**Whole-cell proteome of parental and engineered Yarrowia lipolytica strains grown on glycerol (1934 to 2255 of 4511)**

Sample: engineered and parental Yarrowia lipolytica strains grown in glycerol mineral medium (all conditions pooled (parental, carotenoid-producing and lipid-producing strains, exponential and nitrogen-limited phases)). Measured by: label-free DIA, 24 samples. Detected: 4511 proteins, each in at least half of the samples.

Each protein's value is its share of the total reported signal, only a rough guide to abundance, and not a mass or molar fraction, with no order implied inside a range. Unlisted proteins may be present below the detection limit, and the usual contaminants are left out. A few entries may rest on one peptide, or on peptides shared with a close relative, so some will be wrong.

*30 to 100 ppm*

| gene | name |
| --- | --- |
| ABD1 |  |
| ALG2 |  |
| ATG3 |  |
| B0I71DRAFT_104354 | P-loop containing nucleoside triphosphate hydrolase protein |
| B0I71DRAFT_104643 | Brix domain-domain-containing protein |
| B0I71DRAFT_112369 | ADP-ribosylation factor family-domain-containing protein |
| B0I71DRAFT_115236 | Pumilio homology domain family member 3 |
| B0I71DRAFT_115617 | DNA-directed RNA polymerases I, II, and III subunit RPABC2 |
| B0I71DRAFT_116676 | Fe2OG dioxygenase domain-containing protein |
| B0I71DRAFT_118801 | Carboxypeptidase |
| B0I71DRAFT_119420 | ETC complex I subunit conserved region-domain-containing protein |
| B0I71DRAFT_120494 | SWI/SNF and RSC complexes subunit Ssr4 C-terminal domain-containing protein |
| B0I71DRAFT_121439 | DNA/pantothenate metabolism flavo protein |
| B0I71DRAFT_124768 | GATA-type domain-containing protein |
| B0I71DRAFT_125980 | 5'-deoxynucleotidase |
| B0I71DRAFT_126182 | Optic atrophy 3 protein-domain-containing protein |
| B0I71DRAFT_126188 | Alpha/Beta hydrolase protein |
| B0I71DRAFT_126196 | SET domain-containing protein |
| B0I71DRAFT_126316 | Transmembrane amino acid transporter protein-domain-containing protein |
| B0I71DRAFT_126358 | P-loop containing nucleoside triphosphate hydrolase protein |
| B0I71DRAFT_126415 | UTP15 C terminal-domain-containing protein |
| B0I71DRAFT_126437 | COX assembly mitochondrial protein |
| B0I71DRAFT_126500 | Mitochondrial carrier domain-containing protein |
| B0I71DRAFT_126599 | ACT domain-domain-containing protein |
| B0I71DRAFT_126659 | Uncharacterized protein |
| B0I71DRAFT_126678 | GPI transamidase component PIG-T |
| B0I71DRAFT_126739 | BAG domain-domain-containing protein |
| B0I71DRAFT_126764 | Rhodanese-like domain-containing protein |
| B0I71DRAFT_126794 | Uncharacterized protein |
| B0I71DRAFT_126900 | RNA polymerase III transcription factor IIIC subunit-domain-containing protein |
| B0I71DRAFT_126934 | CDP-diacylglycerol--glycerol-3-phosphate 3-phosphatidyltransferase |
| B0I71DRAFT_126951 | Kinase-like domain-containing protein |
| B0I71DRAFT_126979 | Sulfate transporter family-domain-containing protein |
| B0I71DRAFT_126997 | Uncharacterized protein |
| B0I71DRAFT_127031 | 2-nitropropane dioxygenase |
| B0I71DRAFT_127082 | Cyclin-dependent kinase 1 |
| B0I71DRAFT_127171 | Nuclear condensing complex subunit |
| B0I71DRAFT_127173 | WD40-repeat-containing domain protein |
| B0I71DRAFT_127190 | LSM complex subunit LSm2 |
| B0I71DRAFT_127240 | Gluconokinase |
| B0I71DRAFT_127245 | Peptidase C13 family-domain-containing protein |
| B0I71DRAFT_127320 | Small nuclear ribonucleoprotein Sm D2 |
| B0I71DRAFT_127461 | Ubiquitin carboxyl-terminal hydrolase |
| B0I71DRAFT_127494 | Protein farnesyltransferase/geranylgeranyltransferase type-1 subunit alpha |
| B0I71DRAFT_127500 | Uncharacterized protein |
| B0I71DRAFT_127959 | Endonuclease |
| B0I71DRAFT_128005 | Uncharacterized protein |
| B0I71DRAFT_128012 | HTH APSES-type domain-containing protein |
| B0I71DRAFT_128089 | non-specific serine/threonine protein kinase |
| B0I71DRAFT_128104 | Glutamate--tRNA ligase, mitochondrial |
| B0I71DRAFT_128129 | Alpha/Beta hydrolase protein |
| B0I71DRAFT_128151 | J domain-containing protein |
| B0I71DRAFT_128234 | V-type proton ATPase subunit F |
| B0I71DRAFT_128235 | Chitin biosynthesis protein CHS5 |
| B0I71DRAFT_128309 | Ribulose-phosphate 3-epimerase |
| B0I71DRAFT_128354 | WD40-repeat-containing domain protein |
| B0I71DRAFT_128398 | Autophagy-related protein 33 |
| B0I71DRAFT_128542 | non-specific serine/threonine protein kinase |
| B0I71DRAFT_128550 | Chromatin remodelling complex Rsc7/Swp82 subunit-domain-containing protein |
| B0I71DRAFT_128573 | AB hydrolase-1 domain-containing protein |
| B0I71DRAFT_128641 | BBC1/AIM3 cysteine proteinase-fold domain-containing protein |
| B0I71DRAFT_128820 | Ribosomal lysine N-methyltransferase 4 |
| B0I71DRAFT_128829 | Reactive mitochondrial oxygen species modulator 1-domain-containing protein |
| B0I71DRAFT_128835 | CAP Gly-rich domain-containing protein |
| B0I71DRAFT_128899 | Serine protease |
| B0I71DRAFT_129036 | DNA polymerase |
| B0I71DRAFT_129138 | Protein YIP |
| B0I71DRAFT_129308 | Putative mitochondrial 37S ribosomal protein MRPS12 |
| B0I71DRAFT_129330 | chitinase |
| B0I71DRAFT_129368 | Uncharacterized protein |
| B0I71DRAFT_129461 | Snf7 family |
| B0I71DRAFT_129466 | Tag1 C-terminal domain-containing protein |
| B0I71DRAFT_129542 | WD40-repeat-containing domain protein |
| B0I71DRAFT_129583 | Uncharacterized protein |
| B0I71DRAFT_129600 | PHF5-like protein |
| B0I71DRAFT_129664 | Uncharacterized protein |
| B0I71DRAFT_129683 | Pyridoxal phosphate homeostasis protein |
| B0I71DRAFT_129698 | non-specific serine/threonine protein kinase |
| B0I71DRAFT_129806 | P-loop containing nucleoside triphosphate hydrolase protein |
| B0I71DRAFT_129855 | Uncharacterized protein |
| B0I71DRAFT_129868 | Galactosyl transferase GMA12/MNN10 family-domain-containing protein |
| B0I71DRAFT_130041 | S-adenosyl-L-methionine-dependent methyltransferase |
| B0I71DRAFT_130043 | Uncharacterized protein |
| B0I71DRAFT_130045 | P-loop containing nucleoside triphosphate hydrolase protein |
| B0I71DRAFT_130178 | Uncharacterized protein |
| B0I71DRAFT_130191 | Mitochondrial protein Pet127-domain-containing protein |
| B0I71DRAFT_130240 | Acyl-CoA N-acyltransferase |
| B0I71DRAFT_130278 | Pyridoxal phosphate-dependent transferase |
| B0I71DRAFT_130297 | Amino acid permease/ SLC12A domain-containing protein |
| B0I71DRAFT_130393 | Dephospho-CoA kinase |
| B0I71DRAFT_130462 | Uncharacterized protein |
| B0I71DRAFT_130507 | AP complex subunit sigma |
| B0I71DRAFT_130630 | RRM domain-containing protein |
| B0I71DRAFT_130681 | Microsomal glutathione S-transferase 3 |
| B0I71DRAFT_130685 | Ribosomal RNA-processing protein 44 |
| B0I71DRAFT_130780 | Uncharacterized protein |
| B0I71DRAFT_130781 | Elongator complex protein 3 |
| B0I71DRAFT_130879 | Uncharacterized protein |
| B0I71DRAFT_131018 | Sec20-domain-containing protein |
| B0I71DRAFT_131079 | ClpP/crotonase-like domain-containing protein |
| B0I71DRAFT_131178 | Pseudouridine synthase |
| B0I71DRAFT_131185 | Ribosomal protein S5, C-terminal domain-domain-containing protein |
| B0I71DRAFT_131190 | DUF155 domain-containing protein |
| B0I71DRAFT_131322 | 26S proteasome regulatory subunit RPN8 |
| B0I71DRAFT_131527 | Ribosome maturation protein SDO1 |
| B0I71DRAFT_131625 | Prephenate dehydrogenase [NADP(+)] |
| B0I71DRAFT_131673 | Cortical protein marker for cell polarity-domain-containing protein |
| B0I71DRAFT_131688 | WLM domain-domain-containing protein |
| B0I71DRAFT_131720 | hydroxymethylglutaryl-CoA lyase |
| B0I71DRAFT_131892 | Alkyl transferase |
| B0I71DRAFT_131893 | Uncharacterized protein |
| B0I71DRAFT_131907 | Phenylalanine--tRNA ligase, mitochondrial |
| B0I71DRAFT_131967 | Nucleoporin Nup120/160-domain-containing protein |
| B0I71DRAFT_131970 | Annexin |
| B0I71DRAFT_132070 | Ribonuclease H2 subunit B |
| B0I71DRAFT_132116 | Transcriptional Coactivator p15-domain-containing protein |
| B0I71DRAFT_132309 | Multifunctional methyltransferase subunit trm112 |
| B0I71DRAFT_132311 | Uncharacterized protein |
| B0I71DRAFT_132380 | WSC domain-containing protein |
| B0I71DRAFT_132437 | SUN domain-containing protein |
| B0I71DRAFT_132585 | FHA domain-containing protein |
| B0I71DRAFT_132630 | Conserved oligomeric Golgi complex subunit 6 |
| B0I71DRAFT_132862 | Uncharacterized protein |
| B0I71DRAFT_132896 | P-loop containing nucleoside triphosphate hydrolase protein |
| B0I71DRAFT_132932 | L-serine ammonia-lyase |
| B0I71DRAFT_132949 | NADP-dependent oxidoreductase domain-containing protein |
| B0I71DRAFT_132992 | Protein RER1 |
| B0I71DRAFT_133031 | Uncharacterized protein |
| B0I71DRAFT_133188 | RNA 3'-terminal phosphate cyclase domain-containing protein |
| B0I71DRAFT_133428 | ABC transporter transmembrane region 2-domain-containing protein |
| B0I71DRAFT_133466 | ATPase assembly factor ATP10 |
| B0I71DRAFT_133478 | Uncharacterized protein |
| B0I71DRAFT_133685 | Carbon catabolite-derepressing protein kinase |
| B0I71DRAFT_133699 | S-adenosyl-L-methionine-dependent methyltransferase |
| B0I71DRAFT_133716 | ATP11 protein-domain-containing protein |
| B0I71DRAFT_133757 | Fumarylacetoacetase-like C-terminal domain-containing protein |
| B0I71DRAFT_133894 | Large ribosomal subunit protein mL38 |
| B0I71DRAFT_133896 | SAGA complex subunit Spt7 |
| B0I71DRAFT_133898 | C-8 sterol isomerase |
| B0I71DRAFT_134121 | 20S-pre-rRNA D-site endonuclease NOB1 |
| B0I71DRAFT_134139 | THUMP domain-containing protein |
| B0I71DRAFT_134213 | Peroxisome assembly protein 22 |
| B0I71DRAFT_134317 | K Homology domain-containing protein |
| B0I71DRAFT_134334 | WD40-repeat-containing domain protein |
| B0I71DRAFT_134386 | chitin synthase |
| B0I71DRAFT_134487 | Alpha/Beta hydrolase protein |
| B0I71DRAFT_134605 | Vacuolar protein sorting-associated protein 26-domain-containing protein |
| B0I71DRAFT_134613 | Protein transport protein SEC23 |
| B0I71DRAFT_134740 | Replication protein A subunit |
| B0I71DRAFT_134741 | Structural maintenance of chromosomes protein |
| B0I71DRAFT_134759 | C2 domain-containing protein |
| B0I71DRAFT_134765 | Small-subunit processome Utp12 domain-containing protein |
| B0I71DRAFT_134960 | WD40-repeat-containing domain protein |
| B0I71DRAFT_135110 | Transmembrane protein 135 N-terminal domain-containing protein |
| B0I71DRAFT_135132 | WD40-repeat-containing domain protein |
| B0I71DRAFT_135202 | Na+ dependent nucleoside transporter C-terminus-domain-containing protein |
| B0I71DRAFT_135258 | ER membrane protein complex subunit 4 |
| B0I71DRAFT_135346 | ubiquitinyl hydrolase 1 |
| B0I71DRAFT_135448 | Indigoidine synthase A like protein-domain-containing protein |
| B0I71DRAFT_135507 | Pyridoxal phosphate-dependent transferase |
| B0I71DRAFT_135645 | propanoyl-CoA C-acyltransferase |
| B0I71DRAFT_135748 | Sorting nexin-3 |
| B0I71DRAFT_135883 | HAD-like domain-containing protein |
| B0I71DRAFT_135923 | Glutamate--cysteine ligase |
| B0I71DRAFT_135928 | Scaffold protein Nfu/NifU N terminal-domain-containing protein |
| B0I71DRAFT_135997 | WD40-repeat-containing domain protein |
| B0I71DRAFT_136123 | DNA directed RNA polymerase |
| B0I71DRAFT_136258 | FAD-binding FR-type domain-containing protein |
| B0I71DRAFT_136488 | Pyridoxal phosphate-dependent transferase |
| B0I71DRAFT_136534 | SEC14 homolog 3 |
| B0I71DRAFT_136546 | Thioredoxin-like protein |
| B0I71DRAFT_136552 | DNA replication licensing factor MCM5 |
| B0I71DRAFT_136615 | Uncharacterized protein |
| B0I71DRAFT_136733 | Pyridoxal phosphate-dependent transferase |
| B0I71DRAFT_136847 | pyridoxal kinase |
| B0I71DRAFT_136856 | Uncharacterized protein |
| B0I71DRAFT_136866 | EF-hand domain-containing protein |
| B0I71DRAFT_136917 | Uncharacterized protein |
| B0I71DRAFT_137002 | P-loop containing nucleoside triphosphate hydrolase protein |
| B0I71DRAFT_137212 | FUN14 family-domain-containing protein |
| B0I71DRAFT_137233 | RWD domain-domain-containing protein |
| B0I71DRAFT_139117 | ADP-ribosylation factor family-domain-containing protein |
| B0I71DRAFT_140176 | Peptide-methionine (R)-S-oxide reductase |
| B0I71DRAFT_145440 | Ubiquitin-conjugating enzyme/RWD-like protein |
| B0I71DRAFT_14764 | thymidylate synthase |
| B0I71DRAFT_150607 | Proteasome complex subunit Rpn13 ubiquitin receptor-domain-containing protein |
| B0I71DRAFT_153085 | Mediator of RNA polymerase II transcription subunit 1 |
| B0I71DRAFT_156012 | LDB19 N-terminal domain-containing protein |
| B0I71DRAFT_15651 | Calcineurin-like phosphoesterase domain-containing protein |
| B0I71DRAFT_158427 | UspA domain-containing protein |
| B0I71DRAFT_162733 | PH domain-containing protein |
| B0I71DRAFT_163308 | HIG1 domain-containing protein |
| B0I71DRAFT_164198 | Anthranilate phosphoribosyltransferase |
| B0I71DRAFT_165172 | DUF2423 domain-containing protein |
| B0I71DRAFT_167240 | Tim17/Tim22/Tim23/Pmp24 family-domain-containing protein |
| B0I71DRAFT_16751 | Translation initiation factor eIF2B subunit beta |
| B0I71DRAFT_170714 | tRNA-binding domain-containing protein |
| B0I71DRAFT_173060 | P-loop containing nucleoside triphosphate hydrolase protein |
| B0I71DRAFT_173194 | AAA+ ATPase domain-containing protein |
| B0I71DRAFT_174502 | DNA-directed RNA polymerase I, subunit RPA34.5 |
| B0I71DRAFT_174550 | VIT family-domain-containing protein |
| B0I71DRAFT_174943 | Succinate dehydrogenase [ubiquinone] cytochrome b small subunit |
| B0I71DRAFT_175221 | Superkiller protein 3 |
| B0I71DRAFT_177515 | UDP-glucose:Glyco protein glucosyltransferase-domain-containing protein |
| B0I71DRAFT_18690 | NEDD8-activating enzyme E1 regulatory subunit |
| B0I71DRAFT_18982 | Cytochrome c oxidase assembly protein COX20, mitochondrial |
| B0I71DRAFT_22265 | Folic acid synthesis protein fol1 |
| B0I71DRAFT_26404 | Regulator of Vps4 activity in the MVB pathway-domain-containing protein |
| B0I71DRAFT_30081 | ATP-dependent (S)-NAD(P)H-hydrate dehydratase |
| B0I71DRAFT_30494 | Ribophorin II C-terminal domain-containing protein |
| B0I71DRAFT_31721 | Ceramide very long chain fatty acid hydroxylase |
| B0I71DRAFT_32451 | K Homology domain-containing protein |
| B0I71DRAFT_41279 | HTH APSES-type domain-containing protein |
| B0I71DRAFT_41314 | Alpha/Beta hydrolase protein |
| B0I71DRAFT_4271 | Vacuolar-sorting protein SNF7 |
| B0I71DRAFT_44588 | Peroxin-7 |
| B0I71DRAFT_45175 | RRM domain-containing protein |
| B0I71DRAFT_6063 | Mitogen-activated protein kinase |
| B0I71DRAFT_7811 | 50S ribosomal protein L35 |
| B0I71DRAFT_81162 | Cytochrome b5-like heme/steroid binding domain-containing protein |
| B0I71DRAFT_85584 | C2H2-type domain-containing protein |
| B0I71DRAFT_86646 | non-specific serine/threonine protein kinase |
| B0I71DRAFT_87000 | phosphoinositide 5-phosphatase |
| B0I71DRAFT_90939 | Hydantoinase B/oxoprolinase-domain-containing protein |
| B0I71DRAFT_93353 | Phosphatidate cytidylyltransferase, mitochondrial |
| B0I71DRAFT_95104 | MEMO1 family |
| B0I71DRAFT_99894 | THIF-type NAD/FAD binding fold domain-containing protein |
| BBP |  |
| CAF17 |  |
| CBK1 |  |
| CLP1 |  |
| COB |  |
| CPD1 |  |
| DBP9 |  |
| DCN1 |  |
| DDI1 |  |
| DIM1 |  |
| EAF3 |  |
| ERG27 |  |
| GCN5 |  |
| GYP7 |  |
| HER2 |  |
| HOG1 |  |
| IML2 |  |
| ISN1 |  |
| KAE1 |  |
| LSM3 |  |
| MCM7 |  |
| MEF2 |  |
| MHR1 |  |
| MRD1 |  |
| MRI1 |  |
| MVP1 |  |
| NMA111 |  |
| NSA1 |  |
| OXR1 |  |
| PAM18 |  |
| PXR1 |  |
| RKA1 |  |
| ROK1 |  |
| RPC82 |  |
| RRP36 |  |
| SIP5 |  |
| SPB1 |  |
| TFB2 |  |
| TRM13 |  |
| TRM5 |  |
| TRM7 |  |
| UNG1 |  |
| VPS27 |  |
| YALI0B23122g | NAD(P)H-hydrate epimerase |
| YALI0E10571g | Lipoyl synthase, mitochondrial |
| YALI0_B01298g | Aldehyde dehydrogenase |
| YALI0_B10428g | YALI0B10428p |
| YALI0_B13816g | YALI0B13816p |
| YALI0_B14685g | YALI0B14685p |
| YALI0_B15862g | YALI0B15862p |
| YALI0_B18634g | YALI0B18634p |
| YALI0_B21098g | uS12 prolyl 3,4-dihydroxylase |
| YALI0_B21384g | YALI0B21384p |
| YALI0_B22858g | YALI0B22858p |
| YALI0_C03069g | Protein URE2 |
| YALI0_C05511g | YALI0C05511p |
| YALI0_C06237g | YALI0C06237p |
| YALI0_C06281g | YALI0C06281p |
| YALI0_C08305g | cAMP-dependent protein kinase |
| YALI0_C10846g | YALI0C10846p |
| YALI0_C22550g | DNA-directed RNA polymerase subunit |
| YALI0_D03267g | CCA tRNA nucleotidyltransferase, mitochondrial |
| YALI0_D03949g | Protein kish |
| YALI0_D04785g | YALI0D04785p |
| YALI0_D07458g | YALI0D07458p |
| YALI0_D14058g | proteasome endopeptidase complex |
| YALI0_D17886g | YALI0D17886p |
| YALI0_D23309g | Aminopeptidase |
| YALI0_D23331g | Protoporphyrinogen oxidase |
| YALI0_D23353g | Golgi SNAP receptor complex member 1 |
| YALI0_D24233g | YALI0D24233p |
| YALI0_E01276g | YALI0E01276p |
| YALI0_E05489g | YALI0E05489p |
| YALI0_E06919g | YALI0E06919p |
| YALI0_E08822g | Chromatin modification-related protein |
| YALI0_E11429g | YALI0E11429p |
| YALI0_E25845g | YALI0E25845p |
| YALI0_E26081g | YALI0E26081p |
| YALI0_E26917g | YALI0E26917p |
| YALI0_F00924g | YALI0F00924p |
| YALI0_F25993g | YALI0F25993p |
| YALI0_F31449g | YALI0F31449p |
| YALI1_A07472g | RNI-like protein |
| YALI1_B08214g | Complex 1 LYR protein domain-containing protein |
| YALI1_B08493g | NADH:flavin oxidoreductase/NADH oxidase N-terminal domain-containing protein |
| YALI1_B15346g | protein-tyrosine-phosphatase |
| YALI1_C03461g | Chaps-domain-containing protein |
| YALI1_C14516g | Small nuclear ribonucleoprotein G |
| YALI1_D26006g | Uncharacterized protein |
| YALI1_D26320g | Deacetylase sirtuin-type domain-containing protein |
| YALI1_D29279g | non-specific serine/threonine protein kinase |
| YALI1_E00527g | Uncharacterized protein |
| YALI1_E18025g | Uncharacterized protein |
| YALI1_F21778g | histone acetyltransferase |
| YPI1 |  |